## FAM3D (Protein FAM3D) in Homo sapiens

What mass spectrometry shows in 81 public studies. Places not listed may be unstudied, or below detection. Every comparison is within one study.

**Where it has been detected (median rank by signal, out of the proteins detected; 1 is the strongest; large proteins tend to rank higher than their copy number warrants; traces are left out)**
* sputum	rank 240 of 1800 (3 studies, 170 to 1300)
* colon goblet cells	rank 480 of 6800 (1 study)
* colorectal adenoma	rank 690 of 5200 (2 studies, 480 to 890)
* semen	rank 440 of 1800 (1 study)
* colorectal tumor	rank 820 of 6100 (3 studies, 790 to 920)
* seminal plasma	rank 320 of 780 (1 study)
* saliva	rank 320 of 770 (11 studies, middle half 190 to 390)
* colon mucosa	rank 740 of 3700 (4 studies, 400 to 1100)
* bile duct	rank 890 of 4600 (1 study)
* tear fluid	rank 700 of 2700 (6 studies, 300 to 1000)
* colon	rank 960 of 4300 (8 studies, middle half 700 to 1100)
* transplanted colon organoids	rank 990 of 4700 (1 study)
* tear fluid and conjunctival cells	rank 490 of 1100 (1 study)
* bronchoalveolar lavage fluid	rank 670 of 1900 (4 studies, 250 to 2200)
* rectal cancer	rank 1100 of 4000 (1 study)
* nasal mucosa	rank 1300 of 4000 (1 study)
* jejunal enterocytes	rank 1600 of 6200 (1 study)
* metastatic pancreatic ductal adenocarcinoma tumor	rank 1800 of 7000 (1 study)
* saliva (microbial community with Homo sapiens)	rank 770 of 1100 (1 study)
* distal colon	rank 970 of 1600 (1 study)
* liver metastasis	rank 2200 of 7000 (1 study)
* ileum	rank 1600 of 3500 (1 study)
* pancreas	rank 2100 of 6200 (1 study)
* honeycomb cyst airway	rank 1600 of 3500 (1 study)
* esophagus	rank 2100 of 5800 (3 studies, 1100 to 2500)
* intestinal organoid monolayers (Homo sapiens with microbial community)	rank 2300 of 6300 (1 study)
* jejunal mucosa	rank 2400 of 6400 (1 study)
* gingival crevicular fluid (Homo sapiens with microbial community)	rank 1500 of 2500 (1 study)
* ascending colon	rank 1500 of 2300 (1 study)
* LS180 cells	rank 3300 of 11000 (1 study)
* nasal epithelium ALI culture	rank 2100 of 4300 (1 study)
* patient-derived tumoroids	rank 2700 of 6600 (1 study)
* nasal epithelium ALI culture (Homo sapiens with Severe acute respiratory syndrome coronavirus 2)	rank 2200 of 4300 (1 study)
* sperm	rank 2600 of 4500 (4 studies, 1400 to 2800)
* lung tumor	rank 3200 of 6800 (2 studies, 3000 to 3300)
* bronchial epithelial cells	rank 2400 of 3700 (1 study)
* colon organoids	rank 3600 of 7500 (1 study)
* pancreatic stroma	rank 3400 of 5300 (1 study)
* HT-29 cells	rank 4800 of 9400 (2 studies, 4600 to 5000)
* skin organoid epidermis	rank 4200 of 7100 (1 study)
* organotypic epidermis	rank 4400 of 6700 (1 study)
* SK-MEL-28 cells	rank 7500 of 11000 (1 study)

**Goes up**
* albumin-depleted amniotic fluid from pregnant women; about 26 weeks vs about 20 weeks of gestation: 1.6× (n=7)
* albumin-depleted amniotic fluid from pregnant women; about 31-33 weeks vs about 20 weeks of gestation: 2.5× (n=7)
* albumin-depleted amniotic fluid from pregnant women; about 31-33 weeks vs about 26 weeks of gestation: 1.7× (n=7)
* extracellular vesicles isolated from human amniotic fluid; term vs second trimester gestation: 2.6× (n=6)
* ascending colon biopsies from pediatric patients; Crohn's disease affected area vs control: 2.2× (n=32)
* differentiated epithelial cells of human colon organoids grown in vitro vs stem cells of human colon organoids grown in vitro; differentiated cells vs stem cells: 1.9× (n=3)
* goblet cells of human colon organoids grown in vitro vs stem cells of human colon organoids grown in vitro; goblet cells vs stem cells: 2.2× (n=3)
* esophageal biopsies from humans; Barrett's esophagus vs normal esophagus: 2.1× (n=5)
* microdissected parenchymal regions of pancreas from pancreatic ductal adenocarcinoma patients; neoplastic parenchyma vs histologically healthy acinar parenchyma: 4.6× (n=9)
* human jejunal enteroids derived from adult stem cells; basal-out suspension culture vs Matrigel culture, both in differentiation medium for 6 days: 39× (n=4)
* human jejunal enteroids derived from adult stem cells; apical-out suspension culture vs Matrigel culture, both in differentiation medium for 6 days: 31× (n=4)
* saliva of adults with stage III grade C periodontitis; 6 months after non-surgical periodontal treatment vs before treatment: 2× (n=10)

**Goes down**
* human Calu-3 lung adenocarcinoma cells; alpha variant SARS-CoV-2 (7 days) vs not infected: 1.5× (n=3)
* extracellular vesicles isolated from the interstitium of human colon tissue; colon tumour vs non-tumour mucosa: 2.9× (n=10)
* formalin-fixed paraffin-embedded tissue from colorectal cancer patients; primary colorectal cancer tumour vs normal colon tissue: 1.9× (n=16)
* colon tissue of patients with metastatic colorectal cancer; primary colorectal carcinoma vs normal adjacent mucosa: 6.9× (n=4)
* colon tissue from colorectal cancer patients; colorectal cancer tumor vs adjacent normal tissue: 1.7× (n=45)
* colorectal carcinoma tissue vs colorectal adenoma tissue; colorectal cancer vs adenoma: 3.8× (n=30)
* fresh-frozen tumour tissue from patients with liver or bile duct cancers; hepatocellular carcinoma vs intrahepatic cholangiocarcinoma on normal liver: 3.6× (n=6)
* liver tissue of patients with metastatic colorectal cancer vs colon tissue of patients with metastatic colorectal cancer; liver metastasis vs normal adjacent colon mucosa: 7.8× (n=4)
* FFPE salivary gland tissue from patients; salivary duct carcinoma vs non-tumoral tissue: 7.7× (n=3)